Drosophila melanogaster CG11779-RB Mitochondrial import inner membrane translocase subunit TIM44

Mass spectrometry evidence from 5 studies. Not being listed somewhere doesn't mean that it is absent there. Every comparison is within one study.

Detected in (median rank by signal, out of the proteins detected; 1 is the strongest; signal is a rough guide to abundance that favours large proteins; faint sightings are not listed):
* testis: rank 580 of 5700 (1 study)
* S2R+ cells: rank 1500 of 4200 (1 study)
* embryo: rank 1000 of 1600 (1 study)

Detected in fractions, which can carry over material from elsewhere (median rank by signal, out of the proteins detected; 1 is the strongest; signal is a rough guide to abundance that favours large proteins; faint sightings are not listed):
* S2 cells, lipid droplets: rank 810 of 4100 (1 study)
* L2-4 cells, membranes: rank 820 of 3900 (1 study)
* L2-4 cells, soluble nuclear extract: rank 970 of 3800 (1 study)